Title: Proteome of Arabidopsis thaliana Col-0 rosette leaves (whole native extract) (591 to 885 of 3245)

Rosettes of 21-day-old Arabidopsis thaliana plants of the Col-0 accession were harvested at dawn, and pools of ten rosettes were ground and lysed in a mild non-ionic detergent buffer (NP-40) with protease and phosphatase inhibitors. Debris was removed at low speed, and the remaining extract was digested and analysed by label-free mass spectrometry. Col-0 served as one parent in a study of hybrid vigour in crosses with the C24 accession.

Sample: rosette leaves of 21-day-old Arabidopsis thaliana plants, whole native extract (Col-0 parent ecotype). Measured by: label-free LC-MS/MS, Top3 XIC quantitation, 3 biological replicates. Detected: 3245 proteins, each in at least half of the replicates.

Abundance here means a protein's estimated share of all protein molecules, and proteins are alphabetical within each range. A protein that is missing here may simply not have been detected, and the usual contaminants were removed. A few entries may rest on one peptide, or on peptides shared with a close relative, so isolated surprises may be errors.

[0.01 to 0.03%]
- ABCG36 ABC transporter G family member 36
- ABCI6 ABC transporter I family member 6, chloroplastic
- ADK2 Adenosine kinase 2
- AGM1 Arabinogalactan O-methyltransferase 1
- AHA2 ATPase 2, plasma membrane-type
- ALDH12A1 Delta-1-pyrroline-5-carboxylate dehydrogenase 12A1, mitochondrial
- ALDH2B4 Aldehyde dehydrogenase family 2 member B4, mitochondrial
- ALDH6B2 Methylmalonate-semialdehyde dehydrogenase [acylating], mitochondrial
- ANN2 Annexin D2
- APM1 Aminopeptidase M1
- At1g06690 Uncharacterized oxidoreductase At1g06690, chloroplastic
- At1g08110 Lactoylglutathione lyase
- At1g09620 Leucine--tRNA ligase, cytoplasmic
- At1g17220 Translation initiation factor IF-2, chloroplastic
- At1g29660 GDSL esterase/lipase At1g29660
- At1g60710 Probable aldo-keto reductase 4
- At1g67280 Probable lactoylglutathione lyase, chloroplastic
- At2g20360 NADH dehydrogenase [ubiquinone] 1 alpha subcomplex subunit 9, mitochondrial
- At2g21390 Coatomer subunit alpha-2
- At2g27730 Uncharacterized protein At2g27730, mitochondrial
- At2g33210 Chaperonin CPN60-like 1, mitochondrial
- At2g34460 Uncharacterized protein At2g34460, chloroplastic
- At2g44920 Thylakoid lumenal 15 kDa protein 1, chloroplastic
- At2g47060 Probable receptor-like protein kinase At2g47060
- At3g04600 Tryptophan--tRNA ligase, cytoplasmic
- At4g10320 Isoleucine--tRNA ligase, cytoplasmic
- At4g20830 Berberine bridge enzyme-like 19
- At4g27700 Rhodanese-like domain-containing protein 14, chloroplastic
- At5g08530 NADH dehydrogenase [ubiquinone] flavoprotein 1, mitochondrial
- At5g26710 Glutamate--tRNA ligase, cytoplasmic
- At5g47190 Large ribosomal subunit protein bL19cy
- At5g47840 Adenylate kinase 2, chloroplastic
- ATPC ATP synthase subunit gamma, mitochondrial
- ATX1 Copper transport protein ATX1
- BGLU18 Beta-D-glucopyranosyl abscisate beta-glucosidase
- BGLU23 Beta-glucosidase 23
- BTF3 Basic transcription factor 3
- CAO Signal recognition particle 43 kDa protein, chloroplastic
- CBSX2 CBS domain-containing protein CBSX2, chloroplastic
- CBSX3 CBS domain-containing protein CBSX3, mitochondrial
- CCT2 T-complex protein 1 subunit beta
- CCT4 T-complex protein 1 subunit delta
- CCT5 T-complex protein 1 subunit epsilon
- CCT7 T-complex protein 1 subunit eta
- CCT8 T-complex protein 1 subunit theta
- CDC48A Cell division control protein 48 homolog A
- CLC2 Clathrin light chain 2
- CLPC2 Chaperone protein ClpC2, chloroplastic
- CLPP3 ATP-dependent Clp protease proteolytic subunit 3, chloroplastic
- CLPR1 ATP-dependent Clp protease proteolytic subunit-related protein 1, chloroplastic
- COR15A Protein COLD-REGULATED 15A, chloroplastic
- CSD1 Superoxide dismutase [Cu-Zn] 1
- CYP97C1 Carotene epsilon-monooxygenase, chloroplastic
- CYS6 Cysteine proteinase inhibitor 6
- CYTB5-D Cytochrome B5 isoform D
- DAPF Diaminopimelate epimerase, chloroplastic
- DIM Delta(24)-sterol reductase
- DIT2-1 Dicarboxylate transporter 2.1, chloroplastic
- DTX52 Protein DETOXIFICATION 52
- E1 ALPHA Pyruvate dehydrogenase E1 component subunit alpha-1, mitochondrial
- EMB1467 NADH dehydrogenase [ubiquinone] iron-sulfur protein 1, mitochondrial
- FAB2 Stearoyl-[acyl-carrier-protein] 9-desaturase 7, chloroplastic
- FKBP13 Peptidyl-prolyl cis-trans isomerase FKBP13, chloroplastic
- FKBP16-4 Peptidyl-prolyl cis-trans isomerase FKBP16-4, chloroplastic
- FTRC Ferredoxin-thioredoxin reductase catalytic chain, chloroplastic
- GAPA2 Glyceraldehyde-3-phosphate dehydrogenase GAPA2, chloroplastic
- GDH1 Glycine cleavage system H protein 1, mitochondrial
- GDPDL3 Glycerophosphodiester phosphodiesterase GDPDL3
- GGPPS1 Heterodimeric geranylgeranyl pyrophosphate synthase large subunit 1, chloroplastic
- GLB1 Nitrogen regulatory protein P-II homolog
- GLYR2 Glyoxylate/succinic semialdehyde reductase 2, chloroplastic
- GPX2 Probable glutathione peroxidase 2
- GRF4 14-3-3-like protein GF14 phi
- GRF5 14-3-3-like protein GF14 upsilon
- GRF8 14-3-3-like protein G-BOX factor 14 kappa
- GRXS12 Monothiol glutaredoxin-S12, chloroplastic
- GRXS15 Monothiol glutaredoxin-S15, mitochondrial
- GSTL2 Glutathione S-transferase L2, chloroplastic
- GSTU5 Glutathione S-transferase U5
- HS1 Stress-response A/B barrel domain-containing protein HS1
- HSP70-17 Heat shock 70 kDa protein 17
- IMPL1 Phosphatase IMPL1, chloroplastic
- LACS4 Long chain acyl-CoA synthetase 4
- LIL3.1 Light-harvesting complex-like protein 3 isotype 1, chloroplastic
- LIR1 Light-regulated protein 1, chloroplastic
- MPH1 Protein MAINTENANCE OF PSII UNDER HIGH LIGHT 1
- MPPalpha1 Probable mitochondrial-processing peptidase subunit alpha-1, mitochondrial
- MTACP2 Acyl carrier protein 2, mitochondrial
- NAP1;2 Nucleosome assembly protein 1;2
- ndhH NAD(P)H-quinone oxidoreductase subunit H, chloroplastic
- NTF2B Nuclear transport factor 2B
- NUCL1 Nucleolin 1
- OOP Organellar oligopeptidase A, chloroplastic/mitochondrial
- OSCA3.1 Hyperosmolality-gated Ca2+ permeable channel 3.1
- OST48 Dolichyl-diphosphooligosaccharide--protein glycosyltransferase 48 kDa subunit
- OTC Ornithine transcarbamylase, chloroplastic
- PAC1 Proteasome subunit alpha type-4-A
- PAP12 Probable plastid-lipid-associated protein 12, chloroplastic
- PAP3 Probable plastid-lipid-associated protein 3, chloroplastic
- PDS 15-cis-phytoene desaturase, chloroplastic/chromoplastic
- PFP-ALPHA1 Pyrophosphate--fructose 6-phosphate 1-phosphotransferase subunit alpha 1
- PGIC Glucose-6-phosphate isomerase, cytosolic
- PGR5 Protein PROTON GRADIENT REGULATION 5, chloroplastic
- PNSB1 Photosynthetic NDH subunit of subcomplex B 1, chloroplastic
- PNSL5 Photosynthetic NDH subunit of lumenal location 5, chloroplastic
- PP2AA3 Serine/threonine-protein phosphatase 2A 65 kDa regulatory subunit A gamma isoform
- PPD5 PsbP domain-containing protein 5, chloroplastic
- PYRE-F Uridine 5'-monophosphate synthase
- RAF1.1 Rubisco accumulation factor 1.1, chloroplastic
- RAF1.2 Rubisco accumulation factor 1.2, chloroplastic
- RD29A Low-temperature-induced 78 kDa protein
- RGP2 UDP-arabinopyranose mutase 2
- RH56 DEAD-box ATP-dependent RNA helicase 56
- RHD3 Protein ROOT HAIR DEFECTIVE 3
- RHM1 Trifunctional UDP-glucose 4,6-dehydratase/UDP-4-keto-6-deoxy-D-glucose 3,5-epimerase/UDP-4-keto-L-rhamnose-reductase RHM1
- RPL10AA Large ribosomal subunit protein uL1z
- RPL12B Large ribosomal subunit protein uL11y
- RPL24B Large ribosomal subunit protein eL24y
- rpl32 Large ribosomal subunit protein bL32c
- RPL39A Large ribosomal subunit protein eL39z/eL39x
- RPL5A Large ribosomal subunit protein uL18z
- RPL6C Large ribosomal subunit protein eL6x
- RPL7C Large ribosomal subunit protein uL30x
- RPN11 26S proteasome non-ATPase regulatory subunit 14 homolog
- RPN12A 26S proteasome non-ATPase regulatory subunit 8 homolog A
- RPN1A 26S proteasome non-ATPase regulatory subunit 2 homolog A
- RPP2A Large ribosomal subunit protein P2z
- RPS16C Small ribosomal subunit protein uS9x
- RPS24A Small ribosomal subunit protein eS24z
- RPS24B Small ribosomal subunit protein eS24y
- RPS25E Small ribosomal subunit protein eS25w
- RPS27AB Ubiquitin-ribosomal protein eS31y fusion protein
- RPS27B Small ribosomal subunit protein eS27y
- RPS31 Small ribosomal subunit protein bTHXc
- RPS7C Small ribosomal subunit protein eS7x
- RPT1A 26S proteasome regulatory subunit 7 homolog A
- SAL1 3'(2'),5'-bisphosphate nucleotidase 1
- SAM1 S-adenosylmethionine synthase 1
- SAM2 S-adenosylmethionine synthase 2
- SBP1 Selenium-binding protein 1
- SBT1.4 Subtilisin-like protease SBT1.4
- SDH1-1 Succinate dehydrogenase [ubiquinone] flavoprotein subunit 1, mitochondrial
- SOQ1 Protein SUPPRESSOR OF QUENCHING 1, chloroplastic
- SPP2 Probable sucrose-phosphatase 2
- SRP-54C Signal recognition particle subunit SRP54 3
- SS1 Starch synthase 1, chloroplastic/amyloplastic
- STR1 Thiosulfate/3-mercaptopyruvate sulfurtransferase 1, mitochondrial
- SUR1 S-alkyl-thiohydroximate lyase SUR1
- SVR3 Putative elongation factor TypA-like SVR3, chloroplastic
- TIC55 Protein TIC 55, chloroplastic
- TIF3F1 Eukaryotic translation initiation factor 3 subunit F
- TIL Temperature-induced lipocalin-1
- TIP1-2 Aquaporin TIP1-2
- TRN1 Transportin-1
- TSB1 Tryptophan synthase beta chain 1, chloroplastic
- TSN1 Ribonuclease TUDOR 1
- TUBB2 Tubulin beta-2 chain
- TUBB4 Tubulin beta-4 chain
- UBA1 Ubiquitin-activating enzyme E1 1
- UGD3 UDP-glucose 6-dehydrogenase 3
- UGP1 UTP--glucose-1-phosphate uridylyltransferase 1
- UP3 Stress-response A/B barrel domain-containing protein UP3
- UPL3 E3 ubiquitin-protein ligase UPL3
- VDAC3 Mitochondrial outer membrane protein porin 3
- VHA-a3 V-type proton ATPase subunit a3
- VHA-B3 V-type proton ATPase subunit B3
- VHA-H V-type proton ATPase subunit H
- WIN1 Acetylornithine aminotransferase, chloroplastic/mitochondrial
- XYLA Xylose isomerase
- YMF19 ATP synthase protein YMF19

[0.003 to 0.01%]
- ABCE2 ABC transporter E family member 2
- accD Acetyl-coenzyme A carboxylase carboxyl transferase subunit beta, chloroplastic
- ACCT2 Acetyl-CoA acetyltransferase 2
- ACP4 Acyl carrier protein 4, chloroplastic
- AHB2 Anaerobic nitrite reductase AHB2
- AIG2B Protein AIG2 B
- AIM1 Peroxisomal fatty acid beta-oxidation multifunctional protein AIM1
- AKR2B Ankyrin repeat domain-containing protein 2B
- ALA9 Putative phospholipid-transporting ATPase 9
- ASNAP2 Alpha-soluble NSF attachment protein 2
- At1g74260 Probable phosphoribosylformylglycinamidine synthase, chloroplastic/mitochondrial
- At2g02050 NADH dehydrogenase [ubiquinone] 1 beta subcomplex subunit 7
- At3g12390 Nascent polypeptide-associated complex subunit alpha-like protein 1
- At3g13860 Chaperonin CPN60-like 2, mitochondrial
- At3g58140 Phenylalanine--tRNA ligase, chloroplastic/mitochondrial
- At4g02580 NADH dehydrogenase [ubiquinone] flavoprotein 2, mitochondrial
- At4g13200 Uncharacterized protein At4g13200, chloroplastic
- At4g24830 Argininosuccinate synthase, chloroplastic
- At4g39970 Haloacid dehalogenase-like hydrolase domain-containing protein At4g39970
- At5g05010 Coatomer subunit delta
- At5g22580 Stress-response A/B barrel domain-containing protein At5g22580
- ATHX Thioredoxin X, chloroplastic
- ATJ3 Chaperone protein dnaJ 3
- ATP1 Probable pterin-4-alpha-carbinolamine dehydratase, chloroplastic
- BCCP1 Biotin carboxyl carrier protein of acetyl-CoA carboxylase 1, chloroplastic
- CARA Carbamoyl phosphate synthase small chain, chloroplastic
- CBR2 NADH-cytochrome b5 reductase-like protein
- CCOAOMT1 Caffeoyl-CoA O-methyltransferase 1
- CEQORH Chloroplast envelope quinone oxidoreductase homolog
- CHC1 Clathrin heavy chain 1
- CHC2 Clathrin heavy chain 2
- CIP1 COP1-interactive protein 1
- CNX1 Calnexin homolog 1
- CRT2 Calreticulin-2
- CYP83A1 Cytochrome P450 83A1
- DEGP2 Protease Do-like 2, chloroplastic
- DHQS 3-dehydroquinate synthase, chloroplastic
- DHS1 Phospho-2-dehydro-3-deoxyheptonate aldolase 1, chloroplastic
- EDD1 Glycine--tRNA ligase, chloroplastic/mitochondrial 2
- EIF4A1 Eukaryotic initiation factor 4A-1
- FKBP12 Peptidyl-prolyl cis-trans isomerase FKBP12
- FKBP15-2 Peptidyl-prolyl cis-trans isomerase FKBP15-2
- FKBP62 Peptidyl-prolyl cis-trans isomerase FKBP62
- FKFBP 6-phosphofructo-2-kinase/fructose-2,6-bisphosphatase
- FLA1 Fasciclin-like arabinogalactan protein 1
- FMT Clustered mitochondria protein
- FOLD2 Bifunctional protein FolD 2
- FQR1 NAD(P)H dehydrogenase (quinone) FQR1
- FTSH11 ATP-dependent zinc metalloprotease FTSH 11, chloroplastic/mitochondrial
- GAMMACA2 Gamma carbonic anhydrase 2, mitochondrial
- GATA Glutamyl-tRNA(Gln) amidotransferase subunit A, chloroplastic/mitochondrial
- GATB Glutamyl-tRNA(Gln) amidotransferase subunit B, chloroplastic/mitochondrial
- GGP1 Gamma-glutamyl peptidase 1
- GRXS14 Monothiol glutaredoxin-S14, chloroplastic
- GSH2 Glutathione synthetase, chloroplastic
- GSTU17 Glutathione S-transferase U17
- GYRA DNA gyrase subunit A, chloroplastic/mitochondrial
- HINT1 Adenylylsulfatase HINT1
- HISN1B ATP phosphoribosyltransferase 2, chloroplastic
- HISN4 Imidazole glycerol phosphate synthase hisHF, chloroplastic
- HSP70-10 Heat shock 70 kDa protein 10, mitochondrial
- IMDH3 3-isopropylmalate dehydrogenase 3, chloroplastic
- ISPF 2-C-methyl-D-erythritol 2,4-cyclodiphosphate synthase, chloroplastic
- ISPH 4-hydroxy-3-methylbut-2-enyl diphosphate reductase, chloroplastic
- KEA1 K(+) efflux antiporter 1, chloroplastic
- KPNB1 Importin subunit beta-1
- LPD2 Dihydrolipoyl dehydrogenase 2, chloroplastic
- LTD Protein LHCP TRANSLOCATION DEFECT
- MES2 Methylesterase 2
- NAD-ME2 NAD-dependent malic enzyme 2, mitochondrial
- ndhM NAD(P)H-quinone oxidoreductase subunit M, chloroplastic
- ndhS NAD(P)H-quinone oxidoreductase subunit S, chloroplastic
- ndhU NAD(P)H-quinone oxidoreductase subunit U, chloroplastic
- PAG1 Proteasome subunit alpha type-3
- PAP13 Probable plastid-lipid-associated protein 13, chloroplastic
- PATROL1 Protein unc-13 homolog
- PDF1B Peptide deformylase 1B, chloroplastic/mitochondrial
- PDIL1-2 Protein disulfide isomerase-like 1-2
- PGD1 6-phosphogluconate dehydrogenase, decarboxylating 1, chloroplastic
- PGD3 6-phosphogluconate dehydrogenase, decarboxylating 3, chloroplastic
- PGDH1 D-3-phosphoglycerate dehydrogenase 1, chloroplastic
- PGRL1A PGR5-like protein 1A, chloroplastic
- PKP1 Plastidial pyruvate kinase 1, chloroplastic
- PKP2 Plastidial pyruvate kinase 2
- PMD2 Peroxisomal and mitochondrial division factor 2
- PNSL1 Photosynthetic NDH subunit of lumenal location 1, chloroplastic
- PSA3 Photosystem I assembly factor PSA3, chloroplastic
- PSAT1 Phosphoserine aminotransferase 1, chloroplastic
- PSRP6 Large ribosomal subunit protein cL38
- PVA12 Vesicle-associated protein 1-2
- PVA22 Vesicle-associated protein 2-2
- PYRB Aspartate carbamoyltransferase, chloroplastic
- RBP45C Polyadenylate-binding protein RBP45C
- RCCR Red chlorophyll catabolite reductase, chloroplastic
- RGGB RGG repeats nuclear RNA binding protein B
- RH38 DEAD-box ATP-dependent RNA helicase 38
- RPL13D Large ribosomal subunit protein eL13x
- rpl23-A Large ribosomal subunit protein uL23cz/uL23cy
- RPL35 Large ribosomal subunit protein bL35c
- RPL36C Large ribosomal subunit protein eL36x
- RPL5B Large ribosomal subunit protein uL18y
- RPN10 26S proteasome non-ATPase regulatory subunit 4 homolog
- RPN6 26S proteasome non-ATPase regulatory subunit 11 homolog
- RPN7 26S proteasome non-ATPase regulatory subunit 6 homolog
- RPP0B Large ribosomal subunit protein uL10y
- RPS12C Small ribosomal subunit protein eS12y
- RPS28C Small ribosomal subunit protein eS28x
- RPS3AB Small ribosomal subunit protein eS1y
- RPS3B Small ribosomal subunit protein uS3y
- RPS5B Small ribosomal subunit protein uS7y
- SAHH2 Adenosylhomocysteinase 2
- SDR1 (+)-neomenthol dehydrogenase
- SHM3 Serine hydroxymethyltransferase 3, chloroplastic
- SPP Stromal processing peptidase, chloroplastic
- TIC214 Protein TIC 214
- TIC40 Protein TIC 40, chloroplastic
- TIF3B1 Eukaryotic translation initiation factor 3 subunit B
- TIF3D1 Eukaryotic translation initiation factor 3 subunit D
- TL20.3 Thylakoid lumenal protein TL20.3, chloroplastic
- TOM9-2 Mitochondrial import receptor subunit TOM9-2
- TUBB5 Tubulin beta-5 chain
- TUBB6 Tubulin beta-6 chain
- TWN2 Valine--tRNA ligase, mitochondrial 1
- VDAC1 Mitochondrial outer membrane protein porin 1
- VDE1 Violaxanthin de-epoxidase, chloroplastic